PHKG1 – Phosphorylase b kinase gamma catalytic chain, skeletal muscle/heart isoform, Homo sapiens

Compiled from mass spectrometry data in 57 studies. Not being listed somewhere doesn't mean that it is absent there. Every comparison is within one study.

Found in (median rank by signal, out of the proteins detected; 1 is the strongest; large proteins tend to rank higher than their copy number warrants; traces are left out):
type 2 skeletal muscle fibers	#300 of 1900 (1 study)
skeletal muscle fibers	#500 of 2200 (7 studies, 360 to 590)
skeletal muscle	#530 of 2100 (16 studies, middle half 490 to 710)
soleus muscle	#810 of 4700 (2 studies, 700 to 910)
type 1 skeletal muscle fibers	#580 of 1900 (1 study)
muscle-tendon tissue	#930 of 3000 (1 study)
articular chondrocytes	#2200 of 7200 (1 study)
olfactory bulb	#1600 of 2700 (1 study)
heart	#2000 of 4300 (2 studies, 1600 to 2400)
heart left ventricle	#2300 of 5500 (3 studies, 1600 to 3000)
white matter	#1900 of 3600 (3 studies, 1200 to 4200)
right atrial appendage	#2000 of 3900 (1 study)
left ventricle myocardium	#1800 of 2800 (1 study)
brainstem	#2200 of 4000 (1 study)
interventricular septum	#2800 of 5400 (1 study)
left ventricle	#2600 of 4700 (4 studies, 2200 to 3000)
myocardium	#3000 of 6000 (1 study)
differentiated neural progenitor cells	#3100 of 5900 (1 study)
right atrium	#2900 of 5200 (2 studies, 2500 to 3400)
left atrium	#3100 of 5300 (1 study)
substantia nigra	#3000 of 5000 (2 studies, 2900 to 3200)
hippocampus	#3200 of 5300 (1 study)
temporal cortex	#3200 of 4800 (2 studies, 2900 to 3500)
brain	#3500 of 5100 (3 studies, 2900 to 3500)
CA1 region of hippocampus	#3700 of 5300 (1 study)
prefrontal cortex	#4900 of 8500 (1 study)

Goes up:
laser-microdissected grey matter of temporal cortex from human post-mortem brain | semantic dementia vs non-demented controls | 1.9-fold (n=22)

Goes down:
human induced pluripotent stem cells 201B7 vs human dermal fibroblasts HDF1388 in culture | iPSC 201B7 vs parental dermal fibroblasts | quantified only in Fibroblasts (n=3)
in vitro differentiated human SGBS adipocytes | 10 µM TBBPA vs DMSO (4 days) | 2.3-fold (n=4)
in vitro differentiated human SGBS adipocytes | 10 µM TBBPS vs DMSO (4 days) | 2.3-fold (n=4)
in vitro differentiated human SGBS adipocytes | 10 µM TCBPA vs DMSO (4 days) | 2.2-fold (n=4)
in vitro differentiated human SGBS adipocytes | rosiglitazone vs DMSO (8 days) | 3.8-fold (n=3)

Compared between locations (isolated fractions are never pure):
Homo sapiens skeletal muscle | type II vs type I fibers, before training | 2.3-fold higher (n=12)
Homo sapiens skeletal muscle | type II vs type I fibers, before training | 2-fold higher (n=12)
Homo sapiens skeletal muscle fibers | fast-twitch vs slow-twitch fibers, before training | 2.5-fold higher (n=5)
Homo sapiens | type 2 vs type 1 fibres, before training | 2.1-fold higher (n=5)